## Proteome of 9-day-old wild-type Arabidopsis thaliana (Col-0) seedlings digested with AspN (1 to 215 of 5830)

Whole Col-0 seedlings were grown for nine days on vertical half-strength MS agar plates at 22 °C under constant light. Their proteins were extracted, digested with AspN, and separated into many high-pH reversed-phase fractions before LC-MS/MS. AspN cuts on the N-terminal side of aspartate, so its peptides differ from tryptic ones. The study used it to catch peptides that span exon junctions and retained introns, which reveal which alternatively spliced isoforms are made. Abundance here is estimated from spectral counts, which tend to favour large proteins and those that yield many AspN peptides.

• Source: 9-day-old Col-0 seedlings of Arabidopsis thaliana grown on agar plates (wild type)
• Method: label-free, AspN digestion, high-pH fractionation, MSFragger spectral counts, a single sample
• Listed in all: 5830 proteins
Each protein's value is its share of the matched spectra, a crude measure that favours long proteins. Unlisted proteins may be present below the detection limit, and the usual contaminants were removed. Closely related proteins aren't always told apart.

1. PBP1 (PYK10-binding protein 1); 9800 ppm
2. GAPC2 (Glyceraldehyde-3-phosphate dehydrogenase GAPC2, cytosolic); 9400 ppm
3. GAPA2 (Glyceraldehyde-3-phosphate dehydrogenase GAPA2, chloroplastic); 8200 ppm
4. HSP70-1 (Heat shock 70 kDa protein 1); 6800 ppm
5. rbcL (Ribulose bisphosphate carboxylase large chain); 6000 ppm
6. GAPB (Glyceraldehyde-3-phosphate dehydrogenase GAPB, chloroplastic); 6000 ppm
7. At1g32060 (Phosphoribulokinase, chloroplastic); 5800 ppm
8. PRXIIE (Peroxiredoxin-2E, chloroplastic); 4900 ppm
9. RCA (Ribulose bisphosphate carboxylase/oxygenase activase, chloroplastic); 4500 ppm
10. CPN60B1 (Chaperonin 60 subunit beta 1, chloroplastic); 4300 ppm
11. TOC159 (Translocase of chloroplast 159, chloroplastic); 4100 ppm
12. RBB1 (Regulator of bulb biogenesis1); 4000 ppm
13. CPN60A1 (Chaperonin 60 subunit alpha 1, chloroplastic); 3700 ppm
14. LOS1 (Elongation factor 2); 3500 ppm
15. TUFA (Elongation factor Tu, chloroplastic); 3300 ppm
16. atpB (ATP synthase subunit beta, chloroplastic); 3300 ppm
17. GDCST (Aminomethyltransferase, mitochondrial); 2900 ppm
18. PSBO1 (Oxygen-evolving enhancer protein 1-1, chloroplastic); 2900 ppm
19. HSP70-6 (Heat shock 70 kDa protein 6, chloroplastic); 2900 ppm
20. GLN2 (Glutamine synthetase, chloroplastic/mitochondrial); 2800 ppm
21. At4g23670 (Bet v I/Major latex protein domain-containing protein); 2700 ppm
22. HSP90-2 (Heat shock protein 90-2); 2700 ppm
23. NAI2 (TSA1-like protein); 2700 ppm
24. PSBQ1 (Oxygen-evolving enhancer protein 3-1, chloroplastic); 2500 ppm
25. ACT8 (Actin-8); 2500 ppm
26. ENO2 (Bifunctional enolase 2/transcriptional activator); 2400 ppm
27. PETs (Polyprotein of EF-Ts, chloroplastic); 2400 ppm
28. PTAC16 (Protein PLASTID TRANSCRIPTIONALLY ACTIVE 16, chloroplastic); 2400 ppm
29. CYP19-1 (Peptidyl-prolyl cis-trans isomerase CYP19-1); 2300 ppm
30. ADK1 (Adenosine kinase 1); 2300 ppm
31. At1g53240 (Malate dehydrogenase 1, mitochondrial); 2300 ppm
32. ATJ3 (Chaperone protein dnaJ 3); 2300 ppm
33. RBG7 (Glycine-rich RNA-binding protein 7); 2300 ppm
34. VHA-A (V-type proton ATPase catalytic subunit A); 2200 ppm
35. GLO1 (Glycolate oxidase 1); 2200 ppm
36. RACK1A (Small ribosomal subunit protein RACK1z); 2100 ppm
37. At1g07920 (Elongation factor 1-alpha); 2100 ppm
38. GRF1 (14-3-3-like protein GF14 chi); 2100 ppm
39. SVB2 (SVB-like); 2000 ppm
40. BGLU23 (Beta-glucosidase 23); 2000 ppm
41. PGK1 (Phosphoglycerate kinase 1, chloroplastic); 2000 ppm
42. PGM1 (2,3-bisphosphoglycerate-independent phosphoglycerate mutase 1); 1900 ppm
43. GAPC1 (Glyceraldehyde-3-phosphate dehydrogenase GAPC1, cytosolic); 1900 ppm
44. MS1 (5-methyltetrahydropteroyltriglutamate--homocysteine methyltransferase 1); 1900 ppm
45. CYP20-3 (Peptidyl-prolyl cis-trans isomerase CYP20-3, chloroplastic); 1900 ppm
46. At5g08670 (ATP synthase subunit beta-1, mitochondrial); 1900 ppm
47. AKR2A (Ankyrin repeat domain-containing protein 2A); 1900 ppm
48. THFS (Formate--tetrahydrofolate ligase); 1800 ppm
49. RPS7C (Small ribosomal subunit protein eS7x); 1800 ppm
50. ERD10 (Dehydrin ERD10); 1800 ppm
51. PDX11 (Pyridoxal 5'-phosphate synthase subunit PDX1.1); 1700 ppm
52. CHLP (Geranylgeranyl diphosphate reductase, chloroplastic); 1700 ppm
53. At1g18070 (T10F20.8 protein); 1600 ppm
54. CHLI1 (Magnesium-chelatase subunit ChlI-1, chloroplastic); 1600 ppm
55. FBA1 (Fructose-bisphosphate aldolase 1, chloroplastic); 1600 ppm
56. BIP1 (Heat shock 70 kDa protein BIP1); 1600 ppm
57. HSP70-9 (Heat shock 70 kDa protein 9, mitochondrial); 1600 ppm
58. At3g55800 (Sedoheptulose-1,7-bisphosphatase, chloroplastic); 1600 ppm
59. REC1 (Protein REDUCED CHLOROPLAST COVERAGE 1); 1600 ppm
60. CICDH (Cytosolic isocitrate dehydrogenase [NADP]); 1600 ppm
61. At5g19510 (Elongation factor 1-beta 2); 1600 ppm
62. FTSH2 (ATP-dependent zinc metalloprotease FTSH 2, chloroplastic); 1600 ppm
63. LFNR1 (Ferredoxin--NADP reductase, leaf isozyme 1, chloroplastic); 1600 ppm
64. GLDP2 (Glycine dehydrogenase (decarboxylating) 2, mitochondrial); 1600 ppm
65. TIC110 (Protein TIC110, chloroplastic); 1500 ppm
66. At1g57720 (Probable elongation factor 1-gamma 2); 1400 ppm
67. VDAC1 (Mitochondrial outer membrane protein porin 1); 1400 ppm
68. TUBB4 (Tubulin beta-4 chain); 1400 ppm
69. HSP90-3 (Heat shock protein 90-3); 1400 ppm
70. PSB27-1 (Photosystem II repair protein PSB27-H1, chloroplastic); 1400 ppm
71. APX1 (L-ascorbate peroxidase 1, cytosolic); 1400 ppm
72. PAB4 (Polyadenylate-binding protein 4); 1400 ppm
73. At2g37660 (Uncharacterized protein At2g37660, chloroplastic); 1400 ppm
74. MDH1 (Malate dehydrogenase 1, cytoplasmic); 1400 ppm
75. LFNR2 (Ferredoxin--NADP reductase, leaf isozyme 2, chloroplastic); 1400 ppm
76. RFNR2 (Ferredoxin--NADP reductase, root isozyme 2, chloroplastic); 1300 ppm
77. BCA2 (Beta carbonic anhydrase 2, chloroplastic); 1300 ppm
78. CLPC1 (Chaperone protein ClpC1, chloroplastic); 1300 ppm
79. APS1 (ATP sulfurylase 1, chloroplastic); 1300 ppm
80. ACT7 (Actin-7); 1300 ppm
81. LHCB4.1 (Chlorophyll a-b binding protein CP29.1, chloroplastic); 1300 ppm
82. GLU1 (Ferredoxin-dependent glutamate synthase 1, chloroplastic/mitochondrial); 1300 ppm
83. RBG8 (Glycine-rich RNA-binding protein 8); 1300 ppm
84. CPEFG (Elongation factor G, chloroplastic); 1300 ppm
85. EIF4A1 (Eukaryotic initiation factor 4A-1); 1300 ppm
86. CP29B (RNA-binding protein CP29B, chloroplastic); 1300 ppm
87. GAPA1 (Glyceraldehyde-3-phosphate dehydrogenase GAPA1, chloroplastic); 1300 ppm
88. GSTF9 (Glutathione S-transferase F9); 1300 ppm
89. PAB8 (Polyadenylate-binding protein 8); 1300 ppm
90. RPL5A (Large ribosomal subunit protein uL18z); 1200 ppm
91. PDIL1-1 (Protein disulfide isomerase-like 1-1); 1200 ppm
92. FLK (Flowering locus K homology domain); 1200 ppm
93. HSP90-7 (Endoplasmin homolog); 1200 ppm
94. VHA-E1 (V-type proton ATPase subunit E1); 1200 ppm
95. TL29 (Thylakoid lumenal 29 kDa protein, chloroplastic); 1200 ppm
96. IAR4 (Pyruvate dehydrogenase E1 component subunit alpha-2, mitochondrial); 1200 ppm
97. MPPbeta (Probable mitochondrial-processing peptidase subunit beta, mitochondrial); 1200 ppm
98. PSBO2 (Oxygen-evolving enhancer protein 1-2, chloroplastic); 1200 ppm
99. GLT1 (Glutamate synthase 1 [NADH], chloroplastic); 1200 ppm
100. CCT2 (T-complex protein 1 subunit beta); 1200 ppm
101. CDC48A (Cell division control protein 48 homolog A); 1200 ppm
102. FFC (Signal recognition particle subunit SRP54, chloroplastic); 1200 ppm
103. GSTF8 (Glutathione S-transferase F8, chloroplastic); 1200 ppm
104. DRT112 (Plastocyanin major isoform, chloroplastic); 1200 ppm
105. RBG2 (Glycine-rich RNA-binding protein 2, mitochondrial); 1100 ppm
106. METK3 (S-adenosylmethionine synthase 3); 1100 ppm
107. SOQ1 (Protein SUPPRESSOR OF QUENCHING 1, chloroplastic); 1100 ppm
108. VIPP1 (Membrane-associated protein VIPP1, chloroplastic); 1100 ppm
109. PED1 (3-ketoacyl-CoA thiolase 2, peroxisomal); 1100 ppm
110. GGAT1 (Glutamate--glyoxylate aminotransferase 1); 1100 ppm
111. At2g21870 (Probable ATP synthase 24 kDa subunit, mitochondrial); 1100 ppm
112. CP31A (31 kDa ribonucleoprotein, chloroplastic); 1100 ppm
113. JAL34 (Jacalin-related lectin 34); 1100 ppm
114. DPE2 (4-alpha-glucanotransferase DPE2); 1100 ppm
115. PRXQ (Peroxiredoxin Q, chloroplastic); 1100 ppm
116. RPL9B (Large ribosomal subunit protein uL6z/uL6y); 1100 ppm
117. PPI1 (Proton pump-interactor 1); 1100 ppm
118. GAPCP1 (Glyceraldehyde-3-phosphate dehydrogenase GAPCP1, chloroplastic); 1100 ppm
119. SHM1 (Serine hydroxymethyltransferase 1, mitochondrial); 1100 ppm
120. PSRP2 (Small ribosomal subunit protein cS22); 1100 ppm
121. PDH2 (Pyruvate dehydrogenase E1 component subunit beta-1, mitochondrial); 1000 ppm
122. RUB1 (Ubiquitin-NEDD8-like protein RUB1); 1000 ppm
123. CNX1 (Calnexin homolog 1); 1000 ppm
124. HOP2 (Hsp70-Hsp90 organizing protein 2); 1000 ppm
125. PAB2 (Polyadenylate-binding protein 2); 1000 ppm
126. PPA6 (Soluble inorganic pyrophosphatase 6, chloroplastic); 1000 ppm
127. SAHH1 (Adenosylhomocysteinase 1); 1000 ppm
128. CCT4 (T-complex protein 1 subunit delta); 1000 ppm
129. LAP1 (Leucine aminopeptidase 1); 1000 ppm
130. THI1 (Thiamine thiazole synthase, chloroplastic); 990 ppm
131. REC2 (Protein REDUCED CHLOROPLAST COVERAGE 2); 990 ppm
132. CAD4 (Cinnamyl alcohol dehydrogenase 4); 980 ppm
133. At4g10480 (Nascent polypeptide-associated complex subunit alpha-like protein 4); 960 ppm
134. UBA1 (Ubiquitin-activating enzyme E1 1); 960 ppm
135. ENO1 (Enolase 1, chloroplastic); 960 ppm
136. RPL23A (Large ribosomal subunit protein uL14x/uL14z/uL14y); 950 ppm
137. FBA2 (Fructose-bisphosphate aldolase 2, chloroplastic); 940 ppm
138. CIP1 (COP1-interactive protein 1); 940 ppm
139. At1g17220 (Translation initiation factor IF-2, chloroplastic); 930 ppm
140. CYSC1 (Bifunctional L-3-cyanoalanine synthase/cysteine synthase C1, mitochondrial); 930 ppm
141. GLN1-2 (Glutamine synthetase cytosolic isozyme 1-2); 920 ppm
142. VDAC3 (Mitochondrial outer membrane protein porin 3); 900 ppm
143. TKL-1 (Transketolase-1, chloroplastic); 900 ppm
144. TSN2 (Ribonuclease TUDOR 2); 900 ppm
145. AOR (NADPH-dependent alkenal/one oxidoreductase, chloroplastic); 900 ppm
146. NIR1 (Ferredoxin--nitrite reductase, chloroplastic); 890 ppm
147. PGM2 (Probable 2,3-bisphosphoglycerate-independent phosphoglycerate mutase 2); 890 ppm
148. At1g20970 (Calponin-like domain protein); 890 ppm
149. PSBP1 (Oxygen-evolving enhancer protein 2-1, chloroplastic); 890 ppm
150. PSL4 (Glucosidase 2 subunit beta); 880 ppm
151. At4g24830 (Argininosuccinate synthase, chloroplastic); 870 ppm
152. GLO2 (Glycolate oxidase 2); 870 ppm
153. PURA (Adenylosuccinate synthetase, chloroplastic); 870 ppm
154. At2g20420 (Succinate--CoA ligase [ADP-forming] subunit beta, mitochondrial); 870 ppm
155. RPS3C (Small ribosomal subunit protein uS3x); 860 ppm
156. At1g23190 (Probable phosphoglucomutase, cytoplasmic 1); 860 ppm
157. BAS1 (2-Cys peroxiredoxin BAS1, chloroplastic); 860 ppm
158. CYP38 (Peptidyl-prolyl cis-trans isomerase CYP38, chloroplastic); 860 ppm
159. PGD3 (6-phosphogluconate dehydrogenase, decarboxylating 3, chloroplastic); 850 ppm
160. MFP1 (MAR-binding filament-like protein 1); 850 ppm
161. ERD14 (Dehydrin ERD14); 850 ppm
162. AHA2 (ATPase 2, plasma membrane-type); 840 ppm
163. TGG1 (Myrosinase 1); 840 ppm
164. ESM1 (GDSL esterase/lipase ESM1); 840 ppm
165. CCT3 (T-complex protein 1 subunit gamma); 840 ppm
166. FKBP13 (Peptidyl-prolyl cis-trans isomerase FKBP13, chloroplastic); 830 ppm
167. CRT1 (Calreticulin-1); 830 ppm
168. COX5B-1 (Cytochrome c oxidase subunit 5b-1, mitochondrial); 830 ppm
169. APS2 (ATP sulfurylase 2); 830 ppm
170. MPA1 (Puromycin-sensitive aminopeptidase); 830 ppm
171. CTIMC (Triosephosphate isomerase, cytosolic); 830 ppm
172. AtEH1 (Arabidopsis thaliana EH domain containing protein 1); 820 ppm
173. CCT7 (T-complex protein 1 subunit eta); 820 ppm
174. psbB (Photosystem II CP47 reaction center protein); 810 ppm
175. CFBP1 (Fructose-1,6-bisphosphatase 1, chloroplastic); 810 ppm
176. BCA1 (Beta carbonic anhydrase 1, chloroplastic); 800 ppm
177. SDP (S1 domain-containing RBP); 800 ppm
178. GSM2 (Glc-hypersensitive mutant 2, transaldolase 2); 790 ppm
179. ACP4 (Acyl carrier protein 4, chloroplastic); 790 ppm
180. PRF2 (Profilin-2); 790 ppm
181. RPP0B (Large ribosomal subunit protein uL10y); 790 ppm
182. CPN20 (20 kDa chaperonin, chloroplastic); 780 ppm
183. CDC5 (Cell division cycle 5-like protein); 780 ppm
184. HLP1 (RNA-binding glycine-rich protein D5); 780 ppm
185. TIF3D1 (Eukaryotic translation initiation factor 3 subunit D); 780 ppm
186. CPN60B2 (Chaperonin 60 subunit beta 2, chloroplastic); 780 ppm
187. PPD5 (PsbP domain-containing protein 5, chloroplastic); 780 ppm
188. RPS6A (Small ribosomal subunit protein eS6z); 780 ppm
189. PPC3-1.2 (Probable protein phosphatase 2C 20); 780 ppm
190. GWD1 (Alpha-glucan water dikinase 1, chloroplastic); 780 ppm
191. HEMB1 (Delta-aminolevulinic acid dehydratase 1, chloroplastic); 770 ppm
192. CLMP1 (Protein CLMP1); 770 ppm
193. At5g66530 (glucose-6-phosphate 1-epimerase); 770 ppm
194. HHL1 (Protein HHL1, chloroplastic); 770 ppm
195. CPX1 (Coproporphyrinogen-III oxidase 1, chloroplastic); 770 ppm
196. RD21A (Cysteine proteinase RD21A); 760 ppm
197. ASP1 (Aspartate aminotransferase, mitochondrial); 760 ppm
198. At3g52300 (ATP synthase subunit d, mitochondrial); 760 ppm
199. PICC (PAMP-INDUCED COILED COIL); 760 ppm
200. HSP90-5 (Heat shock protein 90-5, chloroplastic); 760 ppm
201. CCT1 (T-complex protein 1 subunit alpha); 760 ppm
202. ALDH2B4 (Aldehyde dehydrogenase family 2 member B4, mitochondrial); 760 ppm
203. HEMC (Porphobilinogen deaminase, chloroplastic); 760 ppm
204. SBT1.8 (Subtilisin-like protease SBT1.8); 750 ppm
205. At1g16350 (Inosine-5'-monophosphate dehydrogenase 2); 750 ppm
206. ALAAT1 (Alanine aminotransferase 1, mitochondrial); 750 ppm
207. At3g16530 (Lectin-like protein At3g16530); 740 ppm
208. ADF2 (Actin-depolymerizing factor 2); 740 ppm
209. VDAC2 (Mitochondrial outer membrane protein porin 2); 740 ppm
210. PREP1 (Presequence protease 1, chloroplastic/mitochondrial); 730 ppm
211. RGGB (RGG repeats nuclear RNA binding protein B); 730 ppm
212. PBF1 (Proteasome subunit beta type-1); 730 ppm
213. CHLH (Magnesium-chelatase subunit ChlH, chloroplastic); 730 ppm
214. ALDH2C4 (Aldehyde dehydrogenase family 2 member C4); 730 ppm
215. AtHBP1 (cytosolic heme (tetrapyrrole) binding protein 1, haem-binding protein 1); 720 ppm

Values are each protein's share of all spectral counts in the sample, not absolute amounts. Calvin–Benson cycle enzymes rank high, including chloroplast GAPA2 and GAPB, phosphoribulokinase, Rubisco activase and the Rubisco large chain, as do photorespiratory enzymes such as aminomethyltransferase (GDCST) and glycolate oxidase. PYK10-binding protein 1 and beta-glucosidase BGLU23 (PYK10) are both near the top. PYK10 is the main component of the ER bodies that are prominent in young Arabidopsis seedlings, especially roots, and PBP1 is its cytosolic binding partner. TOC159 ranks unusually high, possibly because its long acidic domain yields many AspN peptides, so counts may overstate it.